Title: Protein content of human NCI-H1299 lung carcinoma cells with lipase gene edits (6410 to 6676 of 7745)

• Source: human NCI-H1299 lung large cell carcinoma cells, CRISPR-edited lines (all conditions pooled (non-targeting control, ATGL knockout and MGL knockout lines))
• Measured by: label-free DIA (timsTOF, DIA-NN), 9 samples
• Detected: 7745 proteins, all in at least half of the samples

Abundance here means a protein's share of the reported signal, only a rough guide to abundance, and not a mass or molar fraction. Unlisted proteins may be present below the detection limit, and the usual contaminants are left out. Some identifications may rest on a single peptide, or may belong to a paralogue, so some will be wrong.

6410. DYNC2LI1 Cytoplasmic dynein 2 light intermediate chain 1; 8.5 ppm
6411. NME4 Nucleoside diphosphate kinase, mitochondrial; 8.5 ppm
6412. TSKU Tsukushi; 8.5 ppm, found in 6 of 9
6413. RBL1 Retinoblastoma-like protein 1; 8.5 ppm
6414. EID1 EP300-interacting inhibitor of differentiation 1; 8.5 ppm
6415. BAG1 BAG family molecular chaperone regulator 1; 8.5 ppm
6416. UBOX5 RING finger protein 37; 8.5 ppm
6417. DUS1L tRNA-dihydrouridine(16/17) synthase [NAD(P)(+)]-like; 8.4 ppm
6418. POLM DNA-directed DNA/RNA polymerase mu; 8.4 ppm
6419. SERINC3 Serine incorporator 3; 8.4 ppm
6420. DTNB/DTNA Dystrobrevin beta; 8.4 ppm
6421. CABLES1 CDK5 and ABL1 enzyme substrate 1; 8.4 ppm
6422. RNF41 E3 ubiquitin-protein ligase NRDP1; 8.4 ppm, found in 8 of 9
6423. E2F4 Transcription factor E2F4; 8.4 ppm
6424. C14orf119 Uncharacterized protein C14orf119; 8.4 ppm, found in 7 of 9
6425. NEIL3 Endonuclease 8-like 3; 8.4 ppm, found in 8 of 9
6426. BLOC1S2 Biogenesis of lysosome-related organelles complex 1 subunit 2; 8.4 ppm
6427. BACC1 BPTF-associated chromatin complex component 1; 8.4 ppm
6428. PLEKHG4 Puratrophin-1; 8.4 ppm
6429. AP5M1 AP-5 complex subunit mu-1; 8.4 ppm, found in 8 of 9
6430. MAPK11 Mitogen-activated protein kinase 11; 8.4 ppm
6431. GPAM Glycerol-3-phosphate acyltransferase 1, mitochondrial; 8.4 ppm
6432. AGGF1 Angiogenic factor with G patch and FHA domains 1; 8.4 ppm
6433. MARCHF6 E3 ubiquitin-protein ligase MARCHF6; 8.4 ppm, found in 8 of 9
6434. SIN3B Paired amphipathic helix protein Sin3b; 8.4 ppm
6435. TMEM131 Transmembrane protein 131; 8.4 ppm
6436. DOK1 Docking protein 1; 8.4 ppm
6437. KLHL36 Kelch-like protein 36; 8.4 ppm, found in 8 of 9
6438. CEP95 Centrosomal protein of 95 kDa; 8.4 ppm
6439. NFKBIL1 NF-kappa-B inhibitor-like protein 1; 8.4 ppm
6440. PTPN13 Tyrosine-protein phosphatase non-receptor type 13; 8.4 ppm
6441. DIPK1A Divergent protein kinase domain 1A; 8.4 ppm, found in 7 of 9
6442. LAGE3 EKC/KEOPS complex subunit LAGE3; 8.4 ppm
6443. MITD1 MIT domain-containing protein 1; 8.4 ppm, found in 8 of 9
6444. PAN3 PAN2-PAN3 deadenylation complex subunit PAN3; 8.4 ppm
6445. GSTM4 Glutathione S-transferase Mu 4; 8.4 ppm
6446. LRP8 Low-density lipoprotein receptor-related protein 8; 8.4 ppm
6447. CDCA2 Cell division cycle-associated protein 2; 8.4 ppm
6448. HCFC2 Host cell factor 2; 8.3 ppm
6449. OXNAD1 Oxidoreductase NAD-binding domain-containing protein 1; 8.3 ppm
6450. CCDC18 Coiled-coil domain-containing protein 18; 8.3 ppm
6451. CMIP C-Maf-inducing protein; 8.3 ppm
6452. FNBP1L Formin-binding protein 1-like; 8.3 ppm
6453. CABIN1 Calcineurin-binding protein cabin-1; 8.3 ppm
6454. CENPO Centromere protein O; 8.3 ppm
6455. SMYD3 Histone-lysine N-methyltransferase SMYD3; 8.3 ppm
6456. CLEC3B Tetranectin; 8.3 ppm, found in 7 of 9
6457. GULP1 PTB domain-containing engulfment adapter protein 1; 8.3 ppm
6458. PXDC1 PX domain-containing protein 1; 8.3 ppm, found in 8 of 9
6459. MAP3K6 Mitogen-activated protein kinase kinase kinase 6; 8.3 ppm
6460. TMEM177 Transmembrane protein 177; 8.3 ppm
6461. PEMT Phosphatidylethanolamine N-methyltransferase; 8.3 ppm
6462. SHPRH E3 ubiquitin-protein ligase SHPRH; 8.3 ppm
6463. PHAF1 Phagosome assembly factor 1; 8.3 ppm
6464. MKNK1 MAP kinase-interacting serine/threonine-protein kinase 1; 8.3 ppm
6465. METTL21A Protein N-lysine methyltransferase METTL21A; 8.3 ppm
6466. ZDHHC17 Palmitoyltransferase ZDHHC17; 8.3 ppm, found in 7 of 9
6467. TMEM161B Transmembrane protein 161B; 8.3 ppm
6468. SUN2 SUN domain-containing protein 2; 8.3 ppm
6469. NFIB Nuclear factor 1 B-type; 8.3 ppm
6470. HELZ Probable helicase with zinc finger domain; 8.3 ppm
6471. FMNL1 Formin-like protein 1; 8.3 ppm
6472. ITGB4 Integrin beta-4; 8.3 ppm
6473. ZBTB2 Zinc finger and BTB domain-containing protein 2; 8.3 ppm
6474. BAHD1 Bromo adjacent homology domain-containing 1 protein; 8.3 ppm
6475. UBN2 Ubinuclein-2; 8.2 ppm
6476. MBOAT2 Membrane-bound glycerophospholipid O-acyltransferase 2; 8.2 ppm
6477. TNFAIP8 Tumor necrosis factor alpha-induced protein 8; 8.2 ppm
6478. CEP350 Centrosome-associated protein 350; 8.2 ppm
6479. ZNF277 Zinc finger protein 277; 8.2 ppm
6480. ZBTB11 Zinc finger and BTB domain-containing protein 11; 8.2 ppm
6481. SLC35F6 Solute carrier family 35 member F6; 8.2 ppm
6482. AP1AR AP-1 complex-associated regulatory protein; 8.2 ppm, found in 7 of 9
6483. TBC1D25 TBC1 domain family member 25; 8.2 ppm
6484. NSD1 Histone-lysine N-methyltransferase, H3 lysine-36 specific; 8.2 ppm
6485. NBEAL2 Neurobeachin-like protein 2; 8.2 ppm
6486. LARP1B La-related protein 1B; 8.2 ppm
6487. TENT2 Poly(A) RNA polymerase GLD2; 8.2 ppm
6488. IFI27L2 Interferon alpha-inducible protein 27-like protein 2; 8.2 ppm, found in 8 of 9
6489. GATAD1 GATA zinc finger domain-containing protein 1; 8.2 ppm
6490. CRY1 Cryptochrome-1; 8.2 ppm
6491. ST7 Suppressor of tumorigenicity 7 protein; 8.2 ppm
6492. ZNF106 Zinc finger protein 106; 8.2 ppm
6493. MAP2 Microtubule-associated protein 2; 8.1 ppm, found in 8 of 9
6494. NR2F6 Nuclear receptor subfamily 2 group F member 6; 8.1 ppm
6495. PCGF6 Polycomb group RING finger protein 6; 8.1 ppm
6496. DNMT3A DNA (cytosine-5)-methyltransferase 3A; 8.1 ppm
6497. IFT172 Intraflagellar transport protein 172 homolog; 8.1 ppm, found in 8 of 9
6498. ZNF451 E3 SUMO-protein ligase ZNF451; 8.1 ppm
6499. SIDT2 SID1 transmembrane family member 2; 8.1 ppm
6500. MROH1 Maestro heat-like repeat-containing protein family member 1; 8.1 ppm
6501. WIPF1 WAS/WASL-interacting protein family member 1; 8.1 ppm, found in 8 of 9
6502. DOLPP1 Dolichyldiphosphatase 1; 8.1 ppm
6503. FRMD6 FERM domain-containing protein 6; 8.1 ppm
6504. FGFR1 Fibroblast growth factor receptor 1; 8.1 ppm
6505. AP1S3 AP-1 complex subunit sigma-3; 8.1 ppm, found in 8 of 9
6506. ATAT1 Alpha-tubulin N-acetyltransferase 1; 8.1 ppm
6507. SLC23A2 Solute carrier family 23 member 2; 8.1 ppm
6508. CAMLG Guided entry of tail-anchored proteins factor CAMLG; 8.1 ppm
6509. FAM135A Protein FAM135A; 8.1 ppm
6510. RFX3 Transcription factor RFX3; 8.1 ppm, found in 6 of 9
6511. AGAP3 Arf-GAP with GTPase, ANK repeat and PH domain-containing protein 3; 8.1 ppm
6512. ARHGEF11 Rho guanine nucleotide exchange factor 11; 8.1 ppm
6513. DMXL2 DmX-like protein 2; 8.1 ppm, found in 8 of 9
6514. PIK3CA Phosphatidylinositol 4,5-bisphosphate 3-kinase catalytic subunit alpha isoform; 8.1 ppm
6515. PKD2 Polycystin-2; 8 ppm
6516. SPACA9 Sperm acrosome-associated protein 9; 8 ppm
6517. HOMER3 Homer protein homolog 3; 8 ppm
6518. SIX4 Homeobox protein SIX4; 8 ppm
6519. HIGD1A HIG1 domain family member 1A, mitochondrial; 8 ppm
6520. CAMKK2 Calcium/calmodulin-dependent protein kinase kinase 2; 8 ppm
6521. FKBP14 Peptidyl-prolyl cis-trans isomerase FKBP14; 8 ppm
6522. TTC13 Tetratricopeptide repeat protein 13; 8 ppm
6523. SCLT1 Sodium channel and clathrin linker 1; 8 ppm
6524. MEF2C Myocyte-specific enhancer factor 2C; 8 ppm
6525. MED26 Mediator of RNA polymerase II transcription subunit 26; 8 ppm
6526. USP37 Ubiquitin carboxyl-terminal hydrolase 37; 8 ppm
6527. VEZT Vezatin; 8 ppm
6528. CFAP410 Cilia- and flagella-associated protein 410; 8 ppm
6529. GPR108 Protein GPR108; 8 ppm, found in 6 of 9
6530. IQCB1 IQ calmodulin-binding motif-containing protein 1; 8 ppm
6531. RADX RPA-related protein RADX; 8 ppm
6532. SNX29 Sorting nexin-29; 8 ppm, found in 6 of 9
6533. HLCS Biotin--protein ligase; 8 ppm
6534. SVBP Small vasohibin-binding protein; 7.9 ppm
6535. TBC1D32 Protein broad-minded; 7.9 ppm, found in 8 of 9
6536. TRIM3 Tripartite motif-containing protein 3; 7.9 ppm
6537. CHPF2 Chondroitin sulfate glucuronyltransferase; 7.9 ppm
6538. NSL1 Kinetochore-associated protein NSL1 homolog; 7.9 ppm
6539. C16orf87 UPF0547 protein C16orf87; 7.9 ppm, found in 8 of 9
6540. TMEM231 Transmembrane protein 231; 7.9 ppm
6541. STIL SCL-interrupting locus protein; 7.9 ppm
6542. AP3M2 AP-3 complex subunit mu-2; 7.9 ppm
6543. ACADS Short-chain specific acyl-CoA dehydrogenase, mitochondrial; 7.9 ppm
6544. ZNF224 Zinc finger protein 224; 7.9 ppm
6545. NXT2 NTF2-related export protein 2; 7.9 ppm
6546. NARF Nuclear prelamin A recognition factor; 7.9 ppm
6547. OSBPL2 Oxysterol-binding protein-related protein 2; 7.9 ppm
6548. ZNF581 Zinc finger protein 581; 7.9 ppm
6549. RILPL2 RILP-like protein 2; 7.9 ppm, found in 8 of 9
6550. SEZ6L2 Seizure 6-like protein 2; 7.8 ppm
6551. LOXL2 Lysyl oxidase homolog 2; 7.8 ppm
6552. INO80B INO80 complex subunit B; 7.8 ppm
6553. EHD3 EH domain-containing protein 3; 7.8 ppm
6554. DPH6 Diphthine--ammonia ligase; 7.8 ppm
6555. VLDLR Very low-density lipoprotein receptor; 7.8 ppm
6556. UBAC1 Ubiquitin-associated domain-containing protein 1; 7.8 ppm
6557. DOCK6 Dedicator of cytokinesis protein 6; 7.8 ppm
6558. GPRASP2 G-protein coupled receptor-associated sorting protein 2; 7.8 ppm
6559. NUBPL Iron-sulfur cluster transfer protein NUBPL; 7.8 ppm
6560. IFT81 Intraflagellar transport protein 81 homolog; 7.8 ppm
6561. ACD Adrenocortical dysplasia protein homolog; 7.8 ppm
6562. RPL22L1 Ribosomal protein eL22-like; 7.8 ppm
6563. ASXL2 Putative Polycomb group protein ASXL2; 7.8 ppm
6564. TRAM2 Translocating chain-associated membrane protein 2; 7.8 ppm, found in 7 of 9
6565. HELZ2 3'-5' exoribonuclease HELZ2; 7.8 ppm
6566. ULK1 Serine/threonine-protein kinase ULK1; 7.8 ppm
6567. UBIAD1 UbiA prenyltransferase domain-containing protein 1; 7.8 ppm
6568. RAP1GAP2 Rap1 GTPase-activating protein 2; 7.8 ppm, found in 8 of 9
6569. MCM9 DNA helicase MCM9; 7.8 ppm
6570. SRSF8 Serine/arginine-rich splicing factor 8; 7.8 ppm
6571. CENPS Centromere protein S; 7.8 ppm
6572. TNFRSF6B Tumor necrosis factor receptor superfamily member 6B; 7.8 ppm
6573. GJC1 Gap junction gamma-1 protein; 7.8 ppm
6574. RGPD3/RGPD4 RanBP2-like and GRIP domain-containing protein 3; 7.7 ppm
6575. C1orf198 Uncharacterized protein C1orf198; 7.7 ppm
6576. TERF1 Telomeric repeat-binding factor 1; 7.7 ppm
6577. ICE2 Little elongation complex subunit 2; 7.7 ppm
6578. ABL2 Tyrosine-protein kinase ABL2; 7.7 ppm
6579. NAA80 N-alpha-acetyltransferase 80; 7.7 ppm
6580. KBTBD6 Kelch repeat and BTB domain-containing protein 6; 7.7 ppm
6581. DLG5 Disks large homolog 5; 7.7 ppm
6582. KANSL1 KAT8 regulatory NSL complex subunit 1; 7.7 ppm
6583. NUDT4B Diphosphoinositol polyphosphate phosphohydrolase NUDT4B; 7.7 ppm, found in 7 of 9
6584. CDC42EP1 Cdc42 effector protein 1; 7.7 ppm
6585. PGS1 CDP-diacylglycerol--glycerol-3-phosphate 3-phosphatidyltransferase, mitochondrial; 7.7 ppm
6586. NAB2 NGFI-A-binding protein 2; 7.7 ppm, found in 8 of 9
6587. SERF2 Small EDRK-rich factor 2; 7.7 ppm
6588. LIN7A Protein lin-7 homolog A; 7.6 ppm
6589. EPHX4 Epoxide hydrolase 4; 7.6 ppm
6590. WASHC2C WASH complex subunit 2C; 7.6 ppm
6591. ROR2 Tyrosine-protein kinase transmembrane receptor ROR2; 7.6 ppm
6592. JADE3 Protein Jade-3; 7.6 ppm
6593. RNPC3 RNA-binding region-containing protein 3; 7.6 ppm, found in 8 of 9
6594. MPP2 MAGUK p55 subfamily member 2; 7.6 ppm, found in 8 of 9
6595. SCYL3 Protein-associating with the carboxyl-terminal domain of ezrin; 7.6 ppm
6596. LMBRD1 Lysosomal cobalamin transport escort protein LMBD1; 7.6 ppm
6597. MAPKAP1 Target of rapamycin complex 2 subunit MAPKAP1; 7.6 ppm
6598. NFAT5 Nuclear factor of activated T-cells 5; 7.6 ppm
6599. NDUFAF1 Complex I intermediate-associated protein 30, mitochondrial; 7.6 ppm
6600. CCNL1 Cyclin-L1; 7.6 ppm
6601. NPAT Protein NPAT; 7.6 ppm
6602. USP54 Ubiquitin carboxyl-terminal hydrolase 54; 7.6 ppm, found in 8 of 9
6603. VPS13B Intermembrane lipid transfer protein VPS13B; 7.6 ppm
6604. RPUSD4 Pseudouridylate synthase RPUSD4, mitochondrial; 7.6 ppm, found in 8 of 9
6605. TFAP4 Transcription factor AP-4; 7.6 ppm
6606. FBH1 F-box DNA helicase 1; 7.6 ppm
6607. TAPT1 Transmembrane anterior posterior transformation protein 1 homolog; 7.5 ppm
6608. FGD6 FYVE, RhoGEF and PH domain-containing protein 6; 7.5 ppm
6609. BTBD9 BTB/POZ domain-containing protein 9; 7.5 ppm
6610. QNG1 Queuosine 5'-phosphate N-glycosylase/hydrolase; 7.5 ppm
6611. FBXO46 F-box only protein 46; 7.5 ppm
6612. EBAG9 Receptor-binding cancer antigen expressed on SiSo cells; 7.5 ppm
6613. CPEB4 Cytoplasmic polyadenylation element-binding protein 4; 7.5 ppm
6614. ARHGAP32 Rho GTPase-activating protein 32; 7.5 ppm
6615. KLHL11 Kelch-like protein 11; 7.5 ppm
6616. CDC42EP3 Cdc42 effector protein 3; 7.5 ppm
6617. APAF1 Apoptotic protease-activating factor 1; 7.5 ppm
6618. ABCC5 ATP-binding cassette sub-family C member 5; 7.5 ppm
6619. CHCHD7 Coiled-coil-helix-coiled-coil-helix domain-containing protein 7; 7.5 ppm
6620. KLF10 Krueppel-like factor 10; 7.5 ppm, found in 6 of 9
6621. PGR Progesterone receptor; 7.5 ppm
6622. ACAD11 Acyl-CoA dehydrogenase family member 11; 7.5 ppm
6623. CCDC117 Coiled-coil domain-containing protein 117; 7.5 ppm
6624. DNAJC5 DnaJ homolog subfamily C member 5; 7.5 ppm
6625. ZSCAN18 Zinc finger and SCAN domain-containing protein 18; 7.5 ppm, found in 8 of 9
6626. SLC35E1 Solute carrier family 35 member E1; 7.5 ppm
6627. AGFG2 Arf-GAP domain and FG repeat-containing protein 2; 7.5 ppm
6628. CD58 Lymphocyte function-associated antigen 3; 7.5 ppm
6629. ENTR1 Endosome-associated-trafficking regulator 1; 7.4 ppm
6630. BRCA1 Breast cancer type 1 susceptibility protein; 7.4 ppm
6631. XYLT2 Xylosyltransferase 2; 7.4 ppm
6632. RMI1 RecQ-mediated genome instability protein 1; 7.4 ppm
6633. NOVA2 RNA-binding protein Nova-2; 7.4 ppm
6634. B3GNTL1 Queuosine-tRNA galactosyltransferase; 7.4 ppm
6635. METTL14 N(6)-adenosine-methyltransferase non-catalytic subunit METTL14; 7.4 ppm
6636. MAP4K3 Mitogen-activated protein kinase kinase kinase kinase 3; 7.4 ppm
6637. NAV3 Neuron navigator 3; 7.4 ppm, found in 7 of 9
6638. FKRP Ribitol 5-phosphate transferase FKRP; 7.4 ppm
6639. FBRSL1 Fibrosin-1-like protein; 7.4 ppm
6640. ARL6 ADP-ribosylation factor-like protein 6; 7.4 ppm
6641. MAPKAPK2 MAP kinase-activated protein kinase 2; 7.4 ppm
6642. KLHL22 Kelch-like protein 22; 7.4 ppm
6643. RXYLT1 Ribitol-5-phosphate xylosyltransferase 1; 7.4 ppm
6644. SLC38A2 Sodium-coupled neutral amino acid symporter 2; 7.4 ppm
6645. MAGEA3 Melanoma-associated antigen 3; 7.4 ppm
6646. ANGEL2 Protein angel homolog 2; 7.4 ppm, found in 8 of 9
6647. ARHGAP10 Rho GTPase-activating protein 10; 7.3 ppm
6648. TBC1D14 TBC1 domain family member 14; 7.3 ppm
6649. TTPAL Alpha-tocopherol transfer protein-like; 7.3 ppm
6650. WHR1 Winged helix repair factor 1; 7.3 ppm
6651. TRIM41 E3 ubiquitin-protein ligase TRIM41; 7.3 ppm
6652. ANKRD44 Serine/threonine-protein phosphatase 6 regulatory ankyrin repeat subunit B; 7.3 ppm
6653. GABARAPL1 Gamma-aminobutyric acid receptor-associated protein-like 1; 7.3 ppm
6654. TEDC2 Tubulin epsilon and delta complex protein 2; 7.3 ppm
6655. CISD3 CDGSH iron-sulfur domain-containing protein 3, mitochondrial; 7.3 ppm, found in 8 of 9
6656. PARD6B Partitioning defective 6 homolog beta; 7.3 ppm, found in 8 of 9
6657. PDGFC Platelet-derived growth factor C; 7.3 ppm
6658. ROBO1 Roundabout homolog 1; 7.3 ppm
6659. KANSL3 KAT8 regulatory NSL complex subunit 3; 7.3 ppm
6660. UNC93B1 Protein unc-93 homolog B1; 7.3 ppm
6661. SPRYD3 SPRY domain-containing protein 3; 7.3 ppm, found in 7 of 9
6662. CHN1 N-chimaerin; 7.3 ppm
6663. ICOSLG ICOS ligand; 7.2 ppm
6664. SLC9A7 Sodium/hydrogen exchanger 7; 7.2 ppm, found in 8 of 9
6665. GNPTG N-acetylglucosamine-1-phosphotransferase subunit gamma; 7.2 ppm, found in 6 of 9
6666. KDM6A Lysine-specific demethylase 6A; 7.2 ppm
6667. H6PD GDH/6PGL endoplasmic bifunctional protein; 7.2 ppm
6668. FIG4 Polyphosphoinositide phosphatase; 7.2 ppm, found in 8 of 9
6669. SIRT3 NAD-dependent protein deacetylase sirtuin-3, mitochondrial; 7.2 ppm
6670. XPA DNA repair protein complementing XP-A cells; 7.2 ppm
6671. MAZ Myc-associated zinc finger protein; 7.2 ppm
6672. DGAT1 Diacylglycerol O-acyltransferase 1; 7.2 ppm
6673. C9orf72 Guanine nucleotide exchange factor C9orf72; 7.2 ppm, found in 8 of 9
6674. SECISBP2 Selenocysteine insertion sequence-binding protein 2; 7.2 ppm
6675. FAM3A Protein FAM3A; 7.2 ppm, found in 7 of 9
6676. CFAP97 Cilia- and flagella-associated protein 97; 7.2 ppm, found in 7 of 9